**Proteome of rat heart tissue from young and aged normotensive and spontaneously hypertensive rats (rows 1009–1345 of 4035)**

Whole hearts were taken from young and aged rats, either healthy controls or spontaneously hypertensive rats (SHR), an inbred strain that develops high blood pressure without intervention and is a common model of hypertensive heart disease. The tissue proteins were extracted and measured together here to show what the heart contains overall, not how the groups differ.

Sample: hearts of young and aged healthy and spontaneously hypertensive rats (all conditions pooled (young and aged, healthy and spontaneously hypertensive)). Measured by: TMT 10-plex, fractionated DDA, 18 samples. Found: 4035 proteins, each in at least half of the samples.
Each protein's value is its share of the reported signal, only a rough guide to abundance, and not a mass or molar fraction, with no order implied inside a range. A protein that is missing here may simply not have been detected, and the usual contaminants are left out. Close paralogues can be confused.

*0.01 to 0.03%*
Aarsd1
Abcf1
Abcf3
Abhd16a
Acly
Acp1
Actb
Actr2
Aip
Akr1c9
Akt2
Arl6ip5
Arl8b
Arpc1a
Arpc5l
Atp6v1b2
Cap1
Cbr1
Cbr4
Chordc1
Clic4
Cndp2
Cops3
Coq3
Coq5
Coro6
Cpq
Crip1
Crk
Cryl1
Crym
Cryz
Cstb
Cul3
Dbnl
Ddost
Ddx39b
Dhrs7c
Dpp4
Dpysl3
Eef1b2
Eif3h
Elavl1
F13a1
Fbl
Fdx1
Fgf1
G6pdx
Gcsh
Gdi1
Glrx3
Gna11
Gps1
Gpx4
Grb14
Gsta4
Gstm5
Gstt2
Gstz1
Hint1
Homer1
Kyat1
Lancl1
Lasp1
Lias
Lpl
Lrrc59
Manf
Mecr
Mrpl38
Mrps26
Msra
Mthfd1
Nap1l4
Nceh1
Nedd8
Nherf2
Nono
Nploc4
NP_001005875.1, 26S proteasome non-ATPase regulatory subunit 12
NP_001005889.2, radixin
NP_001007667.1, mitochondrial chaperone BCS1
NP_001008318.1, endoplasmic reticulum resident protein 44 precursor
NP_001009536.1, E3 ubiquitin/ISG15 ligase TRIM25
NP_001011974.2, A-kinase anchor protein 2 isoform 2
NP_001012137.1, RNA-binding protein FUS
NP_001012166.1, ATP-binding cassette sub-family B member 10, mitochondrial
NP_001013185.1, wiskott-Aldrich syndrome protein family member 2
NP_001014042.1, probable threonine--tRNA ligase 2, cytoplasmic
NP_001014141.2, dehydrogenase/reductase SDR family member 11
NP_001019969.2, ubiquitin-associated protein 2-like
NP_001020860.1, 26S proteasome non-ATPase regulatory subunit 14
NP_001025071.1, 39S ribosomal protein L12, mitochondrial
NP_001029335.1, bleomycin hydrolase
NP_001041378.2, sulfide:quinone oxidoreductase, mitochondrial
NP_001076782.1, charged multivesicular body protein 1a
NP_001094042.1, isoleucine--tRNA ligase, cytoplasmic
NP_001094189.1, AP-3 complex subunit delta-1
NP_001094197.1, RUN and FYVE domain-containing protein 1
NP_001094360.1, G-rich sequence factor 1
NP_001094465.1, transmembrane protein 65
NP_001099201.3, cGMP-dependent protein kinase 1
NP_001099241.1, 28S ribosomal protein S34, mitochondrial
NP_001099304.1, 39S ribosomal protein L45, mitochondrial
NP_001099344.2, myosin light chain kinase, smooth muscle
NP_001099476.1, ubiquitin-conjugating enzyme E2 K
NP_001099536.1, 6-phosphogluconolactonase
NP_001099562.2, vacuolar protein-sorting-associated protein 36
NP_001099593.2, macrophage mannose receptor 1 precursor
NP_001099710.1, serine--tRNA ligase, mitochondrial
NP_001099830.1, NADH dehydrogenase [ubiquinone] 1 beta subcomplex subunit 8, mitochondrial
NP_001099975.1, 28S ribosomal protein S5, mitochondrial
NP_001100085.2, actin-related protein 2/3 complex subunit 4
NP_001100382.1, NADH dehydrogenase [ubiquinone] 1 beta subcomplex subunit 3
NP_001100399.1, coatomer subunit gamma-2
NP_001100705.1, splicing factor 3A subunit 1
NP_001100761.2, inter-alpha-trypsin inhibitor heavy chain H1 precursor
NP_001100765.1, oxidoreductase NAD-binding domain-containing protein 1
NP_001100790.1, proline synthase co-transcribed bacterial homolog protein
NP_001100981.1, AP-2 complex subunit alpha-1
NP_001101015.1, importin-7
NP_001101361.1, serine/threonine-protein phosphatase 2A 56 kDa regulatory subunit alpha isoform
NP_001101664.1, serine/threonine-protein kinase OSR1
NP_001101941.1, NEDD8-conjugating enzyme Ubc12
NP_001102037.1, 60S ribosomal protein L34
NP_001102150.1, poly(ADP-ribose) glycohydrolase ARH3
NP_001102242.1, phosphoacetylglucosamine mutase
NP_001102297.1, putative transferase CAF17, mitochondrial
NP_001102452.2, cofilin-2
NP_001102746.1, retinol dehydrogenase 14
NP_001102797.1, coronin-1C
NP_001102926.1, protein transport protein Sec24C
NP_001102977.1, SRA stem-loop-interacting RNA-binding protein, mitochondrial
NP_001103022.1, serine/arginine-rich splicing factor 1
NP_001108506.1, activator of 90 kDa heat shock protein ATPase homolog 1
NP_001121016.1, calcium-binding mitochondrial carrier protein SCaMC-1
NP_001121108.1, nucleoside diphosphate-linked moiety X motif 13
NP_001121667.1, BAG family molecular chaperone regulator 2
NP_001123975.1, adenylosuccinate lyase
NP_001127988.1, UDP-N-acetylhexosamine pyrophosphorylase-like protein 1
NP_001128252.1, beta-parvin
NP_001128467.1, glucosamine-6-phosphate isomerase 1
NP_001128481.1, collagen alpha-1(IV) chain precursor
NP_001129138.1, leucine-rich repeat-containing protein 47
NP_001166845.1, SCO cytochrome oxidase deficient homolog 1
NP_001178526.1, pre-mRNA-splicing factor ATP-dependent RNA helicase DHX15
NP_001178661.1, holocytochrome c synthase
NP_001263405.1, elongation factor Ts, mitochondrial precursor
NP_001295227.1, AP-1 complex subunit beta-1
NP_001296451.1, fetuin-B isoform 1 precursor
NP_059055.2, ras-related protein Rab-10
NP_067587.2, 5'-nucleotidase precursor
NP_068617.6, GNAS isoform XLas
NP_075231.1, cholinesterase precursor
NP_112381.2, lupus La protein homolog
NP_598249.1, ras GTPase-activating protein-binding protein 1
NP_604455.1, AP-1 complex subunit gamma-1
NP_852034.1, sarcoplasmic reticulum histidine-rich calcium-binding protein precursor
NP_942025.1, 26S proteasome non-ATPase regulatory subunit 6
NP_942071.1, hemoglobin, beta adult major chain
Nudc
Ociad1
Pabpc1
Parp1
Pcyt1a
Pcyt2
Pdia6
Pecam1
Pepd
Pfkp
Pgrmc2
Pir
Pnp
Ppm1a
Ppm1b
Ppp1ca
Prkag1
Prpsap2
Psmb2
Psmb5
Psmb7
Psmd9
Psme2
Pspc1
Qdpr
Qrsl1
Rab1A
Ralb
Ran
Rap1a
Retsat
Rpl10
Rpl11
Rpl12
Rpl13
Rpl15
Rpl17
Rpl23
Rpl35a
Rpl4
Rpl5
Rplp0
Rplp1
Rplp2
Rps16
Rps25
Rps8
Rpsa
S100a6
Sccpdh
Septin9
Snx27
Snx3
Stub1
Tbca
Timm13
Tmem38a
Trim54
Trmt10c
Tsg101
Txndc12
Ube2n
Ubxn1
Uqcrh
Uqcrq
Vapa
XP_001069975.1, proline-rich basic protein 1
XP_001073696.3, peptide deformylase, mitochondrial
XP_002729074.3, proteasome subunit beta type-6
XP_003749973.2, 40S ribosomal protein S13-like
XP_003751249.1, cob(I)yrinic acid a,c-diamide adenosyltransferase, mitochondrial
XP_003751373.1, ubiquitin-conjugating enzyme E2 variant 1
XP_003751598.3, multimerin-2 isoform X1
XP_003751614.1, regulator of nonsense transcripts 1 isoform X1
XP_003751742.1, histone H1.2
XP_006228170.1, transcription intermediary factor 1-beta isoform X1
XP_006228482.1, mitochondrial import receptor subunit TOM40 homolog isoform X1
XP_006228734.1, NAD-dependent protein deacetylase sirtuin-2 isoform X1
XP_006229092.1, ras-interacting protein 1 isoform X1
XP_006230106.1, ubiquitin carboxyl-terminal hydrolase 47 isoform X1
XP_006230170.1, 5-demethoxyubiquinone hydroxylase, mitochondrial isoform X1
XP_006230684.1, src substrate cortactin isoform X1
XP_006231237.1, tight junction protein ZO-2 isoform X1
XP_006231707.1, NHL repeat-containing protein 2 isoform X1
XP_006231763.1, endoplasmic reticulum aminopeptidase 1 isoform X1
XP_006232077.1, NAD kinase 2, mitochondrial isoform X2
XP_006232359.1, heat shock 70 kDa protein 4L isoform X1
XP_006232398.1, periostin isoform X2
XP_006232427.1, spartin isoform X1
XP_006233198.1, serine--tRNA ligase, cytoplasmic isoform X1
XP_006234420.1, secernin-3 isoform X1
XP_006234648.1, apoptosis inhibitor 5 isoform X1
XP_006235441.1, dolichyl-diphosphooligosaccharide--protein glycosyltransferase subunit 2 isoform X1
XP_006235816.1, tumor protein D54 isoform X1
XP_006236425.1, acylglycerol kinase, mitochondrial isoform X1
XP_006236471.1, cullin-1 isoform X1
XP_006237310.1, bcl-2-like protein 13 isoform X1
XP_006237625.1, rho GDP-dissociation inhibitor 2 isoform X1
XP_006237917.1, aspartyl/asparaginyl beta-hydroxylase isoform X1
XP_006238570.1, UPF0587 protein C1orf123 homolog isoform X1
XP_006239307.1, ER membrane protein complex subunit 1 isoform X1
XP_006239444.1, TAR DNA-binding protein 43 isoform X1
XP_006240544.1, glutaredoxin-related protein 5, mitochondrial isoform X1
XP_006240865.1, sulfite oxidase, mitochondrial isoform X1
XP_006241513.1, methionine--tRNA ligase, cytoplasmic isoform X1
XP_006242268.1, plexin-B2 isoform X1
XP_006242698.1, evolutionarily conserved signaling intermediate in Toll pathway, mitochondrial isoform X1
XP_006242711.1, choline transporter-like protein 2 isoform X1
XP_006243756.1, E3 ubiquitin-protein ligase RNF123 isoform X1
XP_006243813.1, inosine-5'-monophosphate dehydrogenase 2 isoform X1
XP_006244125.1, 1-phosphatidylinositol 4,5-bisphosphate phosphodiesterase delta-1 isoform X1
XP_006244961.1, inositol polyphosphate 1-phosphatase isoform X1
XP_006245818.1, ubiquitin carboxyl-terminal hydrolase 7 isoform X1
XP_006246530.1, protein flightless-1 homolog isoform X1
XP_006246591.1, fatty aldehyde dehydrogenase isoform X1
XP_006246626.1, kinesin-like protein KIF1C isoform X1
XP_006247334.1, 26S proteasome non-ATPase regulatory subunit 3 isoform X1
XP_006248441.1, golgin subfamily B member 1 isoform X1
XP_006249625.1, golgin subfamily A member 3 isoform X1
XP_006249640.1, unconventional myosin-XVIIIb isoform X1
XP_006250050.1, influenza virus NS1A-binding protein isoform X1
XP_006250057.1, ATP-dependent RNA helicase A isoform X1
XP_006251222.1, alpha-adducin isoform X3
XP_006251278.1, myosin regulatory light chain 2, atrial isoform isoform X1
XP_006251686.1, annexin A7 isoform X1
XP_006251698.1, UPF0568 protein C14orf166 homolog isoform X1
XP_006252380.1, plastin-2 isoform X1
XP_006252482.1, BTB/POZ domain-containing protein KCTD12
XP_006253527.1, ATP-dependent (S)-NAD(P)H-hydrate dehydratase isoform X1
XP_006254352.2, phosphotriesterase-related protein isoform X1
XP_006254906.1, asparagine--tRNA ligase, cytoplasmic isoform X1
XP_006255052.1, myotilin isoform X1
XP_006255117.1, GTP-binding protein RAD isoform X1
XP_006256027.1, estradiol 17-beta-dehydrogenase 8 isoform X2
XP_006256144.1, large proline-rich protein BAG6 isoform X1
XP_006256284.1, peptidyl-prolyl cis-trans isomerase FKBP5 isoform X1
XP_006256522.1, vacuolar protein sorting-associated protein 26A isoform X1
XP_006257119.1, UDP-N-acetylglucosamine--peptide N-acetylglucosaminyltransferase 110 kDa subunit isoform X1
XP_006257383.1, peripherin isoform X1
XP_008756935.1, nesprin-1 isoform X2
XP_008757273.1, myotonin-protein kinase isoform X13
XP_008759086.1, armadillo repeat-containing protein 1 isoform X1
XP_008760636.1, copine-1 isoform X3
XP_008761285.1, NFU1 iron-sulfur cluster scaffold homolog, mitochondrial isoform X1
XP_008761342.1, rab11 family-interacting protein 5 isoform X1
XP_008762883.1, protein transport protein Sec23A isoform X1
XP_008763261.1, myosin light polypeptide 6 isoform X1
XP_008763370.1, lamin-B2 isoform X1
XP_008763771.1, elongation factor 1-delta isoform X1
XP_008765606.1, vesicle-associated membrane protein-associated protein A isoform X1
XP_008766092.1, ADP-ribosylation factor 1 isoform X1
XP_008767208.1, ras-related C3 botulinum toxin substrate 1 isoform X1
XP_008767475.1, CAP-Gly domain-containing linker protein 1 isoform X4
XP_008767488.1, huntingtin-interacting protein 1-related protein isoform X1
XP_008769453.1, palladin isoform X1
XP_008769712.1, mimecan isoform X1
XP_008769989.1, histone H2A type 1-H
XP_017445338.1, band 4.1-like protein 2 isoform X2
XP_017445342.1, band 4.1-like protein 2 isoform X6
XP_017446621.1, glycogenin-1 isoform X1
XP_017447832.1, charged multivesicular body protein 4b isoform X1
XP_017448298.1, pentatricopeptide repeat domain-containing protein 3, mitochondrial isoform X1
XP_017450106.1, oxidation resistance protein 1 isoform X1
XP_017452111.1, scaffold attachment factor B1 isoform X1
XP_017452440.1, retinoid-inducible serine carboxypeptidase isoform X1
XP_017452518.1, PDZ and LIM domain protein 4 isoform X1
XP_017452778.1, rap1 GTPase-activating protein 2 isoform X1
XP_017452873.1, C-Jun-amino-terminal kinase-interacting protein 4 isoform X1
XP_017453519.1, transport and Golgi organization protein 2 homolog isoform X1
XP_017453681.1, Ig lambda chain V-VI region EB4 isoform X2
XP_017454342.1, protein enabled homolog isoform X1
XP_017456056.1, disco-interacting protein 2 homolog C isoform X3
XP_017456058.1, disco-interacting protein 2 homolog C isoform X5
XP_017456301.1, protein ERGIC-53 isoform X1
XP_017456700.1, methylmalonic aciduria type A protein, mitochondrial isoform X1
XP_017457618.1, ribosomal protein S6 kinase alpha-3 isoform X1
Yars2